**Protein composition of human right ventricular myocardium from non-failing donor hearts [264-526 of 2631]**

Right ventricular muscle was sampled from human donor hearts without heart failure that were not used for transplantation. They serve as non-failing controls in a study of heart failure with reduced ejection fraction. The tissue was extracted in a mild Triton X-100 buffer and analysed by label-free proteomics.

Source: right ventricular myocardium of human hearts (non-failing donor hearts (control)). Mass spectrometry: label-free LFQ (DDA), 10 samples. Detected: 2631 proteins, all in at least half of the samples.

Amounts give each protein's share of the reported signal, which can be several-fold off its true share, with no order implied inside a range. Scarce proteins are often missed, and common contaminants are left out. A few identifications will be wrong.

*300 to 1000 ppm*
A2M (Alpha-2-macroglobulin); ACADSB (Short/branched chain specific acyl-CoA dehydrogenase, mitochondrial); ACO1 (Cytoplasmic aconitate hydratase); ADSS1 (Adenylosuccinate synthetase isozyme 1); AHNAK (Neuroblast differentiation-associated protein AHNAK); AK3 (GTP:AMP phosphotransferase AK3, mitochondrial); ALAD (Delta-aminolevulinic acid dehydratase); ALDH7A1 (Alpha-aminoadipic semialdehyde dehydrogenase); ANXA11 (Annexin A11); APOBEC2 (C->U-editing enzyme APOBEC-2); ARHGDIB (Rho GDP-dissociation inhibitor 2); ARL6IP5 (PRA1 family protein 3); ARL8A (ADP-ribosylation factor-like protein 8A); ATP1A1 (Sodium/potassium-transporting ATPase subunit alpha-1); ATP1B1 (Sodium/potassium-transporting ATPase subunit beta-1); ATP5IF1 (ATPase inhibitor, mitochondrial); ATP5ME (ATP synthase F(0) complex subunit e, mitochondrial); C4B (Complement C4-B); CA1 (Carbonic anhydrase 1); CALR (Calreticulin); CANX (Calnexin); CAPNS1 (Calpain small subunit 1); CAV1 (Caveolin-1); CISD1 (CDGSH iron-sulfur domain-containing protein 1); CLIC4 (Chloride intracellular channel protein 4).
COL6A3 (Collagen alpha-3(VI) chain); COQ8A (Atypical kinase COQ8A, mitochondrial); COX6A2 (Cytochrome c oxidase subunit 6A2, mitochondrial); CP (Ceruloplasmin); CPT2 (Carnitine O-palmitoyltransferase 2, mitochondrial); CRAT (Carnitine O-acetyltransferase); CTNNB1 (Catenin beta-1); CYB5B (Cytochrome b5 type B); DDT/DDTL (D-dopachrome decarboxylase); DGLUCY (D-glutamate cyclase, mitochondrial); DSTN (Destrin); DYNC1H1 (Cytoplasmic dynein 1 heavy chain 1); ECHDC3 (Enoyl-CoA hydratase domain-containing protein 3, mitochondrial); EEF1A1/EEF1A1P5 (Elongation factor 1-alpha 1); EIF2B3 (Translation initiation factor eIF2B subunit gamma); FABP5 (Fatty acid-binding protein 5); FGA (Fibrinogen alpha chain); FGG (Fibrinogen gamma chain); FHL2 (Four and a half LIM domains protein 2); FIS1 (Mitochondrial fission 1 protein); GCSH (Glycine cleavage system H protein, mitochondrial); GSN (Gelsolin); GSTO1 (Glutathione S-transferase omega-1); GYS1 (Glycogen [starch] synthase, muscle); HSD17B10 (3-hydroxyacyl-CoA dehydrogenase type-2).
HSP90AB1 (Heat shock protein HSP 90-beta); HSP90B1 (Endoplasmin); HSPA6 (Heat shock 70 kDa protein 6); HSPB2 (Heat shock protein beta-2); IDH3B (Isocitrate dehydrogenase [NAD] subunit beta, mitochondrial); ISOC1 (Isochorismatase domain-containing protein 1); ISOC2 (Isochorismatase domain-containing protein 2); LDHD (Probable D-lactate dehydrogenase, mitochondrial); LETM1 (Mitochondrial proton/calcium exchanger protein); LONP1 (Lon protease homolog, mitochondrial); MAP2K4 (Dual specificity mitogen-activated protein kinase kinase 4); MSN (Moesin); MT-CO3 (Cytochrome c oxidase subunit 3); MT-ND1 (NADH-ubiquinone oxidoreductase chain 1); MTPN (Myotrophin); MTX2 (Metaxin-2); MYL2 (Myosin regulatory light chain 2, ventricular/cardiac muscle isoform); MYOM2 (Myomesin-2); NDRG4 (Protein NDRG4); NDUFA11 (NADH dehydrogenase [ubiquinone] 1 alpha subcomplex subunit 11); NDUFA6 (NADH dehydrogenase [ubiquinone] 1 alpha subcomplex subunit 6); NDUFB3 (NADH dehydrogenase [ubiquinone] 1 beta subcomplex subunit 3); NDUFB8 (NADH dehydrogenase [ubiquinone] 1 beta subcomplex subunit 8, mitochondrial); NDUFS5 (NADH dehydrogenase [ubiquinone] iron-sulfur protein 5); NDUFS7 (NADH dehydrogenase [ubiquinone] iron-sulfur protein 7, mitochondrial).
NIPSNAP2 (Protein NipSnap homolog 2); NPEPPS (Puromycin-sensitive aminopeptidase); PCCA (Propionyl-CoA carboxylase alpha chain, mitochondrial); PCMT1 (Protein-L-isoaspartate(D-aspartate) O-methyltransferase); PDHX (Pyruvate dehydrogenase protein X component, mitochondrial); PDIA3 (Protein disulfide-isomerase A3); PDIA6 (Protein disulfide-isomerase A6); PLIN4 (Perilipin-4); PPA2 (Inorganic pyrophosphatase 2, mitochondrial); PRDX3 (Thioredoxin-dependent peroxide reductase, mitochondrial); PRKAR1A (cAMP-dependent protein kinase type I-alpha regulatory subunit); PRKAR2A (cAMP-dependent protein kinase type II-alpha regulatory subunit); PSMA2 (Proteasome subunit alpha type-2); S100A10 (Protein S100-A10); SCCPDH (Saccharopine dehydrogenase-like oxidoreductase); SGCB (Beta-sarcoglycan); SLC25A13 (Electrogenic aspartate/glutamate antiporter SLC25A13, mitochondrial); SMYD1 (Histone-lysine N-methyltransferase SMYD1); SNTA1 (Alpha-1-syntrophin); TST (Thiosulfate sulfurtransferase); TUBA4A (Tubulin alpha-4A chain); UBA1 (Ubiquitin-like modifier-activating enzyme 1); UBA52/RPS27A/UBB/… (Ubiquitin-ribosomal protein eL40 fusion protein); UQCRB (Cytochrome b-c1 complex subunit 7); UQCRQ (Cytochrome b-c1 complex subunit 8).
VCL (Vinculin); YWHAG (14-3-3 protein gamma).

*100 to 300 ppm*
ACOT13 (Acyl-coenzyme A thioesterase 13); ACOT9 (Acyl-coenzyme A thioesterase 9, mitochondrial); ACSS1 (Acetyl-coenzyme A synthetase 2-like, mitochondrial); ACTN2 (Alpha-actinin-2); ACTR1A (Alpha-centractin); ADHFE1 (Hydroxyacid-oxoacid transhydrogenase, mitochondrial); AFG3L2 (Mitochondrial inner membrane m-AAA protease component AFG3L2); AGK (Acylglycerol kinase, mitochondrial); AGT (Angiotensinogen); AHSG (Alpha-2-HS-glycoprotein); AKR1A1 (Aldo-keto reductase family 1 member A1); AKR7A2 (Aflatoxin B1 aldehyde reductase member 2); ALDH1A1 (Aldehyde dehydrogenase 1A1); ALDH5A1 (Succinate-semialdehyde dehydrogenase, mitochondrial); ANKRD2 (Ankyrin repeat domain-containing protein 2); ANXA3 (Annexin A3); AOC3 (Amine oxidase [copper-containing] 3); APOOL (MICOS complex subunit MIC27); ARF1/ARF3 (ADP-ribosylation factor 1); ARHGDIA (Rho GDP-dissociation inhibitor 1); ATP5F1EP2/ATP5F1E (ATP synthase subunit epsilon-like protein, mitochondrial); BCL2L13 (Bcl-2-like protein 13); BDH1 (D-beta-hydroxybutyrate dehydrogenase, mitochondrial); CAP2 (Adenylyl cyclase-associated protein 2); CAPN2 (Calpain-2 catalytic subunit).
CAST (Calpastatin); CAVIN1 (Caveolae-associated protein 1); CDH2 (Cadherin-2); CFB (Complement factor B); CHCHD3 (MICOS complex subunit MIC19); CLIC1 (Chloride intracellular channel protein 1); CNDP2 (Cytosolic non-specific dipeptidase); COQ3 (Ubiquinone biosynthesis O-methyltransferase, mitochondrial); COQ6 (Ubiquinone biosynthesis monooxygenase COQ6, mitochondrial); COX6B1 (Cytochrome c oxidase subunit 6B1); DDOST (Dolichyl-diphosphooligosaccharide--protein glycosyltransferase 48 kDa subunit); DUSP3 (Dual specificity protein phosphatase 3); DYNC1I1 (Cytoplasmic dynein 1 intermediate chain 1); DYSF (Dysferlin); EARS2 (Nondiscriminating glutamyl-tRNA synthetase EARS2, mitochondrial); EEF1B2 (Elongation factor 1-beta); EEF1D (Elongation factor 1-delta); EEF1G (Elongation factor 1-gamma); EHD1 (EH domain-containing protein 1); EHD4 (EH domain-containing protein 4); EIF4A1 (Eukaryotic initiation factor 4A-I); EIF4H (Eukaryotic translation initiation factor 4H); EIF5A/EIF5AL1 (Eukaryotic translation initiation factor 5A-1); EPHX1 (Epoxide hydrolase 1); EZR (Ezrin).
FAHD1 (Oxaloacetate tautomerase FAHD1, mitochondrial); FAM162A (Protein FAM162A); FERMT2 (Fermitin family homolog 2); FKBP1A (Peptidyl-prolyl cis-trans isomerase FKBP1A); GAMT (Guanidinoacetate N-methyltransferase); GANAB (Neutral alpha-glucosidase AB); GBE1 (1,4-alpha-glucan-branching enzyme); GC (Vitamin D-binding protein); GCDH (Glutaryl-CoA dehydrogenase, mitochondrial); GDI1 (Rab GDP dissociation inhibitor alpha); GLO1 (Lactoylglutathione lyase); GLUD1/GLUD2 (Glutamate dehydrogenase 1, mitochondrial); GNAI2 (Guanine nucleotide-binding protein G(i) subunit alpha-2); GNB1 (Guanine nucleotide-binding protein G(I)/G(S)/G(T) subunit beta-1); GNB2 (Guanine nucleotide-binding protein G(I)/G(S)/G(T) subunit beta-2); GSR (Glutathione reductase, mitochondrial); GSTK1 (Glutathione S-transferase kappa 1); GSTM2 (Glutathione S-transferase Mu 2); GSTM3 (Glutathione S-transferase Mu 3); GYG1 (Glycogenin-1); HBD (Hemoglobin subunit delta); HEBP2 (Heme-binding protein 2); HMGCL (Hydroxymethylglutaryl-CoA lyase, mitochondrial); HNMT (Histamine N-methyltransferase); HNRNPK (Heterogeneous nuclear ribonucleoprotein K).
HSD17B4 (Peroxisomal multifunctional enzyme type 2); IARS2 (Isoleucine--tRNA ligase, mitochondrial); IGHG4 (Immunoglobulin heavy constant gamma 4); IGKV3-20 (Immunoglobulin kappa variable 3-20); IGLC3/IGLC2/IGLC6/… (Immunoglobulin lambda constant 3); ILK (Scaffold protein ILK); ITGB1 (Integrin beta-1); JUP (Junction plakoglobin); KPNB1 (Importin subunit beta-1); LAMA2 (Laminin subunit alpha-2); LAMB1 (Laminin subunit beta-1); LBP (Lipopolysaccharide-binding protein); LGALS3BP (Galectin-3-binding protein); LRG1 (Leucine-rich alpha-2-glycoprotein); LRPPRC (Leucine-rich PPR motif-containing protein, mitochondrial); LTA4H (Leukotriene A-4 hydrolase); LYPLA1 (Acyl-protein thioesterase 1); MAOA (Amine oxidase [flavin-containing] A); MPC1 (Mitochondrial pyruvate carrier 1); MT-ND5 (NADH-ubiquinone oxidoreductase chain 5); MTCH2 (Mitochondrial carrier homolog 2); MYL5 (Myosin light chain 5); NAMPT (Nicotinamide phosphoribosyltransferase); NAXE (NAD(P)H-hydrate epimerase); NDUFA3 (NADH dehydrogenase [ubiquinone] 1 alpha subcomplex subunit 3).
NDUFB11 (NADH dehydrogenase [ubiquinone] 1 beta subcomplex subunit 11, mitochondrial); NDUFB4 (NADH dehydrogenase [ubiquinone] 1 beta subcomplex subunit 4); NDUFC2/NDUFC2-KCTD14 (NADH dehydrogenase [ubiquinone] 1 subunit C2); NIBAN1 (Protein Niban 1); NIPSNAP3A (Protein NipSnap homolog 3A); NIT2 (Omega-amidase NIT2); NME2/NME2P1 (Nucleoside diphosphate kinase B); OLA1 (Obg-like ATPase 1); OPA1 (Dynamin-like GTPase OPA1, mitochondrial); ORM2 (Alpha-1-acid glycoprotein 2); P4HB (Protein disulfide-isomerase); PCBP2 (Poly(rC)-binding protein 2); PCCB (Propionyl-CoA carboxylase beta chain, mitochondrial); PDGFRB (Platelet-derived growth factor receptor beta); PDLIM1 (PDZ and LIM domain protein 1); PDXK (Pyridoxal kinase); PFKP (ATP-dependent 6-phosphofructokinase, platelet type); PGM5 (Phosphoglucomutase-like protein 5); PHPT1 (14 kDa phosphohistidine phosphatase); PLCXD3 (PI-PLC X domain-containing protein 3); PLN (Phospholamban); PMPCA (Mitochondrial-processing peptidase subunit alpha); PPP1CB (Serine/threonine-protein phosphatase PP1-beta catalytic subunit); PRKACA (cAMP-dependent protein kinase catalytic subunit alpha); PSMA5 (Proteasome subunit alpha type-5).
PSMA7 (Proteasome subunit alpha type-7); PSMB1 (Proteasome subunit beta type-1); PSMC6 (26S proteasome regulatory subunit 10B); PSMD1 (26S proteasome non-ATPase regulatory subunit 1); PSME1 (Proteasome activator complex subunit 1); PSME2 (Proteasome activator complex subunit 2); QDPR (Dihydropteridine reductase); RAB1B/RAB1C (Ras-related protein Rab-1B); RAB6A (Ras-related protein Rab-6A); RANBP1 (Ran-specific GTPase-activating protein); RPN1 (Dolichyl-diphosphooligosaccharide--protein glycosyltransferase subunit 1); RPN2 (Dolichyl-diphosphooligosaccharide--protein glycosyltransferase subunit 2); RSU1 (Ras suppressor protein 1); S100A6 (Protein S100-A6); SAA1 (Serum amyloid A-1 protein); SDR39U1 (Epimerase family protein SDR39U1); SET (Protein SET); SGCG (Gamma-sarcoglycan); SH3BGR (SH3 domain-binding glutamic acid-rich protein); SIAE (Sialate O-acetylesterase); SLC25A20 (Mitochondrial carnitine/acylcarnitine carrier protein); SLC2A4 (Solute carrier family 2, facilitated glucose transporter member 4); SPTAN1 (Spectrin alpha chain, non-erythrocytic 1); ST13/ST13P4/ST13P5 (Hsc70-interacting protein); STIP1 (Stress-induced-phosphoprotein 1).
SUOX (Sulfite oxidase, mitochondrial); TLN1 (Talin-1); TOMM70 (Mitochondrial import receptor subunit TOM70); TPM2 (Tropomyosin beta chain); TUBB (Tubulin beta chain); TUBB2B (Tubulin beta-2B chain); TUBB8 (Tubulin beta-8 chain); TXNRD2 (Thioredoxin reductase 2, mitochondrial); UBE2N/UBE2NL (Ubiquitin-conjugating enzyme E2 N); WDR1 (WD repeat-containing protein 1); YWHAQ (14-3-3 protein theta).